# Galdieria sulphuraria secretome on starch hydrolysate compared with glucose (rows 1–224 of 449)

The extremophilic red alga Galdieria sulphuraria (strain SAG 108.79) was grown on a starch-derived hydrolysate, a mixture of glucose and glucose oligomers, or on pure glucose, and the culture supernatant was analysed as an extracellular proteome. Hydrolysate cultures were harvested on day 4 and glucose cultures on day 3, both in exponential phase.

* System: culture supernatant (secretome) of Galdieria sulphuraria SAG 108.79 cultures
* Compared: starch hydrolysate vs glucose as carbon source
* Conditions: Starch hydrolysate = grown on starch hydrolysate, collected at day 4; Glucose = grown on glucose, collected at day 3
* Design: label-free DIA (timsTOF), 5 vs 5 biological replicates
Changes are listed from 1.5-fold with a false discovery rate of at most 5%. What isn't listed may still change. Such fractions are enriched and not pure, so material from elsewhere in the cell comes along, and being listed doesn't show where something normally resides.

Of 1023 proteins tested, 215 were higher and 234 lower in “Starch hydrolysate” than in “Glucose”.

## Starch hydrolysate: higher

| gene | name | fold | replicates agreeing | q |
| --- | --- | --- | --- | --- |
| Gasu_42600 | MFS transporter, SP family, sugar:H+ symporter | 16× | 5/5 | 3e-11 |
| Gasu_32580 | MFS transporter, SP family, sugar:H+ symporter | 16× | 5/5 | 5e-12 |
| SPT1 | Sugar/H+ symporter | 11× | 5/5 | 1e-09 |
| Gasu_34840 | Formamidase | 9.4× | 5/5 | 1e-10 |
| Gasu_57830 | MFS transporter, SP family, sugar:H+ symporter | 8.9× | 5/5 | 7e-11 |
| Gasu_60980 | Formate dehydrogenase | 8.3× | 5/5 | 5e-12 |
| Gasu_01540 | Uncharacterized protein | 7.3× | 5/5 | 1e-08 |
| Gasu_25520 | glucan 1,4-alpha-glucosidase | 7× | 5/5 | 3e-11 |
| Gasu_31400 | MFS transporter, SP family, sugar:H+ symporter | 6.7× | 5/5 | 2e-08 |
| Gasu_25530 | glucan 1,4-alpha-glucosidase | 5.8× | 5/5 | 8e-10 |
| Gasu_03170 | Probable glycerol kinase | 5.8× | 5/5 | 3e-11 |
| Gasu_11400 | Glutathione-independent formaldehyde dehydrogenase | 5.4× | 5/5 | 4e-11 |
| Gasu_34050 | 4-alpha-glucanotransferase | 5.2× | 5/5 | 3e-07 |
| Gasu_27270 | Electron carrier/ oxidoreductase | 5× | 5/5 | 2e-08 |
| Gasu_32470 | Aldo/keto reductase | 4.9× | 5/5 | 5e-07 |
| Gasu_04790 | Alcohol dehydrogenase (Zinc-containing) | 4.9× | 5/5 | 2e-07 |
| Gasu_42430 | Cyclase family protein | 4.8× | 5/5 | 5e-11 |
| Gasu_03180 | Glycerol dehydrogenase | 4.5× | 5/5 | 4e-09 |
| Gasu_49310 | Phosphoribosyltransferase | 4.5× | 5/5 | 1e-07 |
| Gasu_32870 | methylmalonate-semialdehyde dehydrogenase (CoA acylating) | 4.2× | 5/5 | 1e-10 |
| Gasu_30180 | NAD dependent epimerase/dehydratase family protein | 4.1× | 5/5 | 1e-08 |
| Gasu_41590 | Aldo/keto reductase | 3.8× | 5/5 | 3e-09 |
| Gasu_42440 | Alcohol dehydrogenase (Zinc-containing) | 3.7× | 5/5 | 7e-08 |
| Gasu_47430 | Succinate-semialdehyde dehydrogenase | 3.6× | 5/5 | 9e-10 |
| Gasu_62010 | Aldehyde dehydrogenase (NAD+) | 3.5× | 5/5 | 8e-10 |
| Gasu_54520 | Large ribosomal subunit protein uL24c | 3.5× | 5/5 | 8e-07 |
| Gasu_61420 | 60S ribosomal protein L18a | 3.4× | 5/5 | 1e-07 |
| Gasu_45570 | alcohol dehydrogenase | 3.2× | 5/5 | 9e-09 |
| Gasu_32490 | Charged multivesicular body protein 5 | 3.2× | 5/5 | 3e-08 |
| Gasu_48390 | Nitrilase | 3.2× | 5/5 | 3e-06 |
| Gasu_23360 | Uncharacterized protein | 3.2× | 5/5 | 2e-05 |
| Gasu_27200 | glutathione transferase | 3.2× | 5/5 | 3e-06 |
| Gasu_24120 | Putative glutathione S-transferase isoform 2 | 3.1× | 5/5 | 1e-05 |
| Gasu_08750 | Soluble NSF attachment protein | 3.1× | 5/5 | 6e-07 |
| Gasu_32100 | Ribonucleotide reductase small subunit | 3.1× | 5/5 | 4e-06 |
| Gasu_52410 | Polysaccharide deacetylase | 3× | 5/5 | 2e-05 |
| Gasu_25510 | Xylitol dehydrogenase | 3× | 5/5 | 4e-09 |
| Gasu_03350 | MFS transporter, PHS family, inorganic phosphate transporter | 3× | 5/5 | 3e-05 |
| Gasu_55280 | Uncharacterized protein | 2.9× | 5/5 | 6e-08 |
| Gasu_34570 | LsmAD domain-containing protein | 2.9× | 5/5 | 3e-06 |
| Gasu_42100 | Tubulin alpha chain | 2.8× | 5/5 | 4e-09 |
| Gasu_35970 | Exosome complex component RRP4 | 2.8× | 5/5 | 0.0005 |
| Gasu_37790 | glutamine synthetase | 2.8× | 5/5 | 9e-09 |
| Gasu_07580 | Sarcosine dimethylglycine methyltransferase | 2.7× | 5/5 | 5e-06 |
| Gasu_38670 | cystathionine gamma-lyase | 2.7× | 5/5 | 4e-07 |
| Gasu_17630 | Actin | 2.6× | 5/5 | 2e-09 |
| Gasu_01460 | F6I1.3 protein | 2.6× | 5/5 | 6e-07 |
| Gasu_40800 | L-iditol 2-dehydrogenase | 2.6× | 5/5 | 4e-07 |
| Gasu_30220 | VPS37 C-terminal domain-containing protein | 2.6× | 5/5 | 0.0001 |
| Gasu_32460 | Aldo/keto reductase | 2.6× | 5/5 | 9e-06 |
| Gasu_17870 | 60S acidic ribosomal protein P0 | 2.6× | 5/5 | 1e-07 |
| Gasu_45870 | Ubiquinone/menaquinone biosynthesis methyltransferase | 2.5× | 5/5 | 5e-06 |
| Gasu_20130 | Citrate synthase | 2.5× | 5/5 | 8e-07 |
| Gasu_24010 | 60S ribosomal protein L5e | 2.5× | 5/5 | 2e-07 |
| Gasu_39430 | Methyltransferase type 12 domain-containing protein | 2.5× | 5/5 | 2e-07 |
| Gasu_11810 | Rab family, other | 2.4× | 5/5 | 1e-07 |
| Gasu_31510 | Band 7 family protein isoform 1 | 2.4× | 5/5 | 1e-07 |
| Gasu_48300 | aldehyde dehydrogenase (NAD(+)) | 2.4× | 5/5 | 1e-07 |
| Gasu_28460 | Myo-inositol 2-dehydrogenase | 2.3× | 5/5 | 5e-08 |
| Gasu_54870 | 116 kDa U5 small nuclear ribonucleoprotein component | 2.3× | 5/5 | 0.0002 |
| Gasu_61490 | Clathrin assembly protein AP180 isoform 2 | 2.3× | 5/5 | 3e-06 |
| Gasu_57700 | peptidylprolyl isomerase | 2.3× | 5/5 | 0.0001 |
| Gasu_58490 | (S)-2-hydroxy-acid oxidase | 2.3× | 5/5 | 5e-07 |
| Gasu_38230 | Guanine nucleotide exchange family protein | 2.3× | 5/5 | 2e-05 |
| Gasu_20900 | Pyrophosphate--fructose 6-phosphate 1-phosphotransferase | 2.2× | 5/5 | 6e-07 |
| Gasu_25800 | Serine hydroxymethyltransferase | 2.2× | 5/5 | 5e-07 |
| Gasu_15820 | non-specific serine/threonine protein kinase | 2.2× | 5/5 | 2e-05 |
| Gasu_46450 | UDP-glucuronate decarboxylase | 2.2× | 5/5 | 1e-06 |
| Gasu_36540 | Histone H2B | 2.2× | 5/5 | 3e-06 |
| Gasu_37130 | Eukaryotic translation initiation factor 4C | 2.2× | 5/5 | 3e-07 |
| Gasu_07910 | Adenosylhomocysteinase | 2.2× | 5/5 | 2e-07 |
| Gasu_38760 | Rab family, other | 2.2× | 5/5 | 7e-06 |
| Gasu_21490 | phosphopyruvate hydratase | 2.2× | 5/5 | 1e-06 |
| Gasu_59270 | Trp repressor binding protein | 2.2× | 5/5 | 9e-06 |
| Gasu_37160 | Potassium channel beta subunit | 2.1× | 5/5 | 1e-06 |
| Gasu_11960 | Uncharacterized protein | 2.1× | 5/5 | 3e-05 |
| Gasu_32790 | Epidermal growth factor receptor substrate 15 | 2.1× | 5/5 | 1e-06 |
| Gasu_52990 | Eukaryotic translation initiation factor 3 subunit B | 2.1× | 5/5 | 0.01 |
| Gasu_59660 | Histone H2B | 2.1× | 5/5 | 1e-06 |
| Gasu_35500 | VHS domain-containing protein | 2.1× | 5/5 | 4e-05 |
| Gasu_24720 | 40S ribosomal protein S4 | 2.1× | 5/5 | 6e-06 |
| Gasu_09280 | D-arabinitol 2-dehydrogenase [ribulose-forming] | 2.1× | 5/5 | 1e-06 |
| Gasu_63700 | Fructose-bisphosphate aldolase | 2.1× | 5/5 | 1e-07 |
| Gasu_32030 | Uncharacterized protein | 2.1× | 5/5 | 4e-05 |
| Gasu_65170 | Uncharacterized protein | 2.1× | 5/5 | 4e-07 |
| Gasu_06180 | Small ribosomal subunit protein uS5 | 2× | 5/5 | 1e-05 |
| Gasu_01430 | Rab family, other | 2× | 5/5 | 1e-05 |
| Gasu_48890 | BZIP domain-containing protein | 2× | 5/5 | 3e-05 |
| Gasu_55260 | Phosphatidylethanolamine-binding family protein | 2× | 5/5 | 3e-05 |
| Gasu_43800 | Epidermal growth factor receptor substrate 15 | 2× | 5/5 | 7e-07 |
| Gasu_15770 | 6-phosphogluconate dehydrogenase, decarboxylating | 2× | 5/5 | 7e-07 |
| Gasu_36510 | 40S ribosomal protein S3 | 2× | 5/5 | 7e-07 |
| Gasu_21530 | Trafficking protein particle complex subunit | 2× | 5/5 | 0.001 |
| Gasu_30780 | Argininosuccinate synthase | 2× | 5/5 | 4e-06 |
| Gasu_58190 | UDP-glucose 6-dehydrogenase | 2× | 5/5 | 0.0001 |
| Gasu_12810 | Coatomer subunit delta | 2× | 5/5 | 3e-05 |
| Gasu_17650 | Glycine C-acetyltransferase | 2× | 5/5 | 0.006 |
| Gasu_63250 | Histone H2B | 2× | 5/5 | 4e-06 |
| Gasu_23300 | AAA-type ATPase | 2× | 5/5 | 2e-06 |
| Gasu_15490 | prephenate dehydratase | 2× | 5/5 | 0.02 |
| Gasu_43900 | 6-phosphogluconolactonase | 2× | 5/5 | 0.0003 |
| Gasu_13800 | Tubulin beta chain | 2× | 5/5 | 7e-07 |
| Gasu_26320 | Alpha-1,4 glucan phosphorylase | 2× | 5/5 | 0.0003 |
| Gasu_19690 | D-ribulokinase, ribitol kinase | 2× | 5/5 | 0.0001 |
| Gasu_47560 | ATP synthase subunit beta | 1.9× | 5/5 | 3e-06 |
| psaA | Photosystem I P700 chlorophyll a apoprotein A1 | 1.9× | 5/5 | 0.0001 |
| Gasu_59170 | 14-3-3 protein-like protein | 1.9× | 5/5 | 0.0004 |
| Gasu_45710 | ADP/ATP translocase | 1.9× | 5/5 | 4e-06 |
| Gasu_09130 | (S)-2-hydroxy-acid oxidase | 1.9× | 5/5 | 0.001 |
| Gasu_34270 | Magnesium transporter | 1.9× | 5/5 | 0.0009 |
| Gasu_07200 | 40S ribosomal protein S9e | 1.9× | 5/5 | 0.0001 |

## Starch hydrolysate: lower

| gene | name | fold | replicates agreeing | q |
| --- | --- | --- | --- | --- |
| Gasu_04500 | Tyrosine aminotransferase | 94× | 5/5 | 4e-14 |
| Gasu_43490 | Purple acid phosphatase | 90× | 5/5 | 7e-13 |
| Gasu_56160 | Acid phosphatase | 70× | 5/5 | 2e-15 |
| Gasu_06690 | Acid phosphatase | 35× | 5/5 | 2e-13 |
| Gasu_23540 | MFS transporter, PHS family, inorganic phosphate transporter | 28× | 5/5 | 2e-13 |
| Gasu_54390 | Acid phosphatase | 18× | 5/5 | 4e-11 |
| Gasu_12360 | Tubulin binding protein | 17× | 5/5 | 2e-07 |
| Gasu_29970 | Purple acid phosphatase | 15× | 5/5 | 2e-11 |
| Gasu_02360 | Beta-Ig-H3/fasciclin | 15× | 5/5 | 6e-07 |
| Gasu_46670 | Acid phosphatase | 11× | 5/5 | 6e-08 |
| Gasu_15600 | Actin | 9.9× | 5/5 | 8e-09 |
| Gasu_54440 | Beta-Ig-H3/fasciclin | 9.6× | 5/5 | 2e-08 |
| Gasu_06950 | 30S ribosomal protein S5, chloroplastic | 8.6× | 5/5 | 1e-06 |
| Gasu_50860 | non-specific serine/threonine protein kinase | 7.4× | 5/5 | 1e-08 |
| tsf | Elongation factor Ts, chloroplastic | 6.7× | 5/5 | 0.0001 |
| Gasu_60030 | Spermidine synthase | 6.3× | 5/5 | 4e-05 |
| Gasu_19930 | Uncharacterized protein | 5.8× | 5/5 | 5e-09 |
| Gasu_50090 | inorganic diphosphatase | 5.5× | 5/5 | 9e-06 |
| Gasu_09380 | Aspartyl protease | 5.3× | 5/5 | 3e-07 |
| Gasu_51600 | Protein phosphatase 2 (Formerly 2A), regulatory subunit B | 5.1× | 5/5 | 1e-05 |
| LSM4 | U6 snRNA-associated Sm-like protein LSm4 | 5× | 5/5 | 6e-08 |
| Gasu_51580 | 60S ribosomal protein L36 | 4.7× | 5/5 | 7e-09 |
| Gasu_01930 | leucine--tRNA ligase | 4.5× | 5/5 | 2e-05 |
| Gasu_36070 | Chaperonin GroES | 4.4× | 5/5 | 4e-09 |
| Gasu_35360 | Ribosomal protein L20 family protein | 4.2× | 5/5 | 7e-10 |
| Gasu_63270 | Arsenate reductase | 4.2× | 5/5 | 4e-09 |
| Gasu_52340 | NmrA-like family domain-containing protein 1 | 4.1× | 5/5 | 9e-09 |
| Gasu_52260 | Nuclear transcription factor Y, gamma | 4.1× | 5/5 | 0.001 |
| Gasu_21470 | DUF885 domain-containing protein | 4.1× | 5/5 | 1e-06 |
| Gasu_13460 | Aspartokinase | 4× | 5/5 | 7e-05 |
| Gasu_31120 | 60S acidic ribosomal protein P2 | 3.9× | 5/5 | 1e-06 |
| Gasu_19250 | Kinesin-like protein | 3.8× | 5/5 | 2e-05 |
| Gasu_10420 | MFS transporter, PHS family, inorganic phosphate transporter | 3.7× | 5/5 | 4e-07 |
| Gasu_47880 | Molecular chaperone HtpG | 3.7× | 5/5 | 1e-06 |
| Gasu_49780 | Nucleic acid binding protein | 3.7× | 5/5 | 3e-08 |
| Gasu_41950 | ABC transporter, iron complex transport, substrate-binding protein | 3.5× | 5/5 | 7e-07 |
| Gasu_09390 | Aspartyl protease | 3.3× | 5/5 | 2e-06 |
| Gasu_30580 | Large ribosomal subunit protein mL53 | 3.3× | 5/5 | 4e-09 |
| Gasu_25320 | Large ribosomal subunit protein uL23m | 3.2× | 5/5 | 1e-06 |
| Prx03 | Peroxidase | 3.1× | 5/5 | 4e-08 |
| Gasu_22590 | Uncharacterized protein | 3.1× | 5/5 | 0.01 |
| Gasu_28640 | Sm protein F | 3.1× | 5/5 | 0.0002 |
| Prx01 | Peroxidase | 3.1× | 5/5 | 8e-08 |
| Gasu_05950 | Probable ATP-dependent transporter ycf16 | 3× | 5/5 | 8e-06 |
| Gasu_18180 | AP complex subunit beta | 3× | 5/5 | 3e-05 |
| Gasu_06640 | Glucoamylase | 2.9× | 5/5 | 2e-06 |
| Gasu_01500 | Vacuolar protein-sorting-associated protein 36 | 2.9× | 5/5 | 6e-05 |
| Gasu_13380 | Carbamoyl phosphate synthase arginine-specific large chain, chloroplastic | 2.9× | 5/5 | 1e-06 |
| Gasu_35840 | N-carbamoyl-L-amino-acid hydrolase | 2.9× | 5/5 | 2e-07 |
| Gasu_15240 | Light-harvesting complex protein | 2.8× | 5/5 | 7e-07 |
| Gasu_51920 | Sedoheptulose-1,7-bisphosphatase, chloroplastic | 2.8× | 5/5 | 2e-08 |
| Gasu_41230 | GrpE protein homolog | 2.7× | 5/5 | 2e-05 |
| Gasu_24380 | Pre-mRNA-processing factor 8 | 2.7× | 5/5 | 4e-05 |
| Gasu_04860 | NADH dehydrogenase [ubiquinone] 1 beta subcomplex subunit 9 | 2.7× | 5/5 | 2e-06 |
| Gasu_04290 | Gamma-glutamyltranspeptidase isoform 1 | 2.7× | 5/5 | 6e-07 |
| Gasu_44010 | Methylmalonyl-CoA epimerase, mitochondrial | 2.6× | 5/5 | 1e-06 |
| Gasu_50740 | DnaJ homolog subfamily C member 19 | 2.5× | 5/5 | 0.0004 |
| Gasu_60070 | Fatty acid hydroxylase | 2.5× | 5/5 | 0.0002 |
| Gasu_02470 | CTP synthase | 2.5× | 5/5 | 3e-05 |
| Gasu_24530 | G2/mitotic-specific cyclin 1/2 | 2.5× | 5/5 | 0.0007 |
| Gasu_58690 | Peptidase | 2.5× | 5/5 | 8e-06 |
| Gasu_60110 | Thylakoid protein | 2.5× | 5/5 | 0.0001 |
| Gasu_43690 | Recombination protein RecA | 2.5× | 5/5 | 0.001 |
| Gasu_24020 | Ketopantoate reductase C-terminal domain-containing protein | 2.5× | 5/5 | 1e-06 |
| Gasu_13070 | Syntaxin isoform 2 | 2.5× | 5/5 | 0.0003 |
| Apx01 | Ascorbate peroxidase | 2.5× | 5/5 | 0.005 |
| Gasu_34310 | Uncharacterized protein | 2.4× | 5/5 | 9e-06 |
| Gasu_44710 | ATP-dependent HslUV protease ATP-binding subunit HslU | 2.3× | 5/5 | 4e-07 |
| Gasu_32650 | Folylpolyglutamate synthase | 2.3× | 5/5 | 4e-06 |
| Gasu_24070 | Malic enzyme | 2.3× | 5/5 | 7e-06 |
| Gasu_04150 | Beta-amylase | 2.3× | 5/5 | 2e-05 |
| argB | Acetylglutamate kinase | 2.3× | 5/5 | 0.003 |
| Gasu_45440 | Bifunctional 6-phosphofructo-2-kinase / fructose-2,6-bisphosphatase | 2.3× | 5/5 | 9e-05 |
| lhcr5 | Light-harvesting protein | 2.3× | 5/5 | 5e-06 |
| Gasu_08490 | sulfate adenylyltransferase | 2.3× | 5/5 | 9e-06 |
| Gasu_63510 | deoxyhypusine synthase | 2.3× | 5/5 | 2e-05 |
| lhcr4 | Light-harvesting protein | 2.3× | 5/5 | 9e-06 |
| rps17 | Small ribosomal subunit protein uS17c | 2.2× | 5/5 | 4e-06 |
| Gasu_31740 | Mitochondrial import inner membrane translocase subunit | 2.2× | 5/5 | 5e-07 |
| Gasu_37110 | 60S ribosomal protein L12e | 2.2× | 5/5 | 2e-07 |
| apcE | Phycobiliprotein ApcE | 2.2× | 5/5 | 0.0001 |
| Gasu_21020 | Large ribosomal subunit protein mL43 | 2.2× | 5/5 | 2e-05 |
| Gasu_38080 | Serine-type endopeptidase | 2.2× | 5/5 | 1e-06 |
| Gasu_07680 | DNA replication licensing factor MCM4 | 2.2× | 5/5 | 0.0002 |
| Gasu_46470 | Exocyst complex component Sec3 PIP2-binding N-terminal domain-containing protein | 2.2× | 5/5 | 0.0002 |
| Gasu_58110 | U1 small nuclear ribonucleoprotein 70kDa | 2.2× | 5/5 | 0.0001 |
| Gasu_51770 | cysteine desulfurase | 2.1× | 5/5 | 2e-05 |
| Gasu_43370 | RNA-binding protein | 2.1× | 5/5 | 5e-05 |
| Gasu_11780 | Uncharacterized protein | 2.1× | 5/5 | 1e-05 |
| Gasu_27080 | N-acetyltransferase domain-containing protein | 2.1× | 5/5 | 2e-05 |
| Gasu_57970 | Alcohol dehydrogenase | 2.1× | 5/5 | 4e-05 |
| rps16 | Small ribosomal subunit protein bS16c | 2.1× | 5/5 | 0.001 |
| Gasu_53490 | ATP-dependent Clp protease adaptor protein ClpS | 2.1× | 5/5 | 6e-06 |
| Gasu_45060 | Thioredoxin 1 | 2.1× | 5/5 | 3e-06 |
| Gasu_28660 | Mitochondrial ribosomal protein L27 | 2.1× | 5/5 | 1e-05 |
| Gasu_49180 | Glutamate--cysteine ligase | 2.1× | 5/5 | 0.006 |
| Gasu_03050 | Bifunctional acetyl-CoA carboxylase/biotin carboxylase | 2.1× | 5/5 | 0.0005 |
| Prx04 | Peroxidase | 2.1× | 5/5 | 1e-05 |
| Gasu_40370 | Small ribosomal subunit protein uS3c | 2.1× | 5/5 | 0.0008 |
| Gasu_29220 | Flap endonuclease 1 | 2.1× | 5/5 | 0.0004 |
| Gasu_09840 | AAA-type ATPase | 2.1× | 5/5 | 0.002 |
| psbU | Photosystem II 12 kDa extrinsic protein | 2.1× | 5/5 | 9e-06 |
| Gasu_09430 | arginine--tRNA ligase | 2× | 5/5 | 0.04 |
| Gasu_36090 | Endothelin-converting enzyme | 2× | 4/4 | 0.003 |
| Gasu_49700 | 50S ribosomal protein L2, chloroplastic | 2× | 5/5 | 7e-05 |
| Gasu_58830 | DNA replication licensing factor MCM5 | 2× | 5/5 | 0.0001 |
| Gasu_60230 | 5' nucleotidase family protein | 2× | 5/5 | 0.0001 |
| Gasu_23160 | Peroxiredoxin (Alkyl hydroperoxide reductase subunit C) | 2× | 5/5 | 1e-05 |
| Gasu_13730 | Uncharacterized protein | 2× | 5/5 | 1e-05 |
| Gasu_30450 | Spermine oxidase | 2× | 5/5 | 0.0003 |
| Gasu_55030 | Serine-type peptidase (DEGP1) | 2× | 5/5 | 0.002 |
| Gasu_35530 | SUMO-conjugating enzyme UBC9 | 2× | 5/5 | 0.001 |

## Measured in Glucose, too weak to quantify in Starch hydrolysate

| gene name | description | replicates detected |
| --- | --- | --- |
| Gasu_32770 | MFS transporter, PHS family, inorganic phosphate transporter | 5/5 |

Sugar:H+ symporters, glucan 1,4-alpha-glucosidases and 4-alpha-glucanotransferase rise on hydrolysate, fitting breakdown and uptake of glucose oligomers, along with glycerol kinase, glycerol dehydrogenase and several alcohol and aldehyde dehydrogenases. Acid phosphatases and phosphate transporters fall strongly, so phosphate limitation seems more marked in the faster-growing glucose cultures. Harvest day differs between the two groups, and many listed proteins are intracellular, indicating some leakage from lysed cells.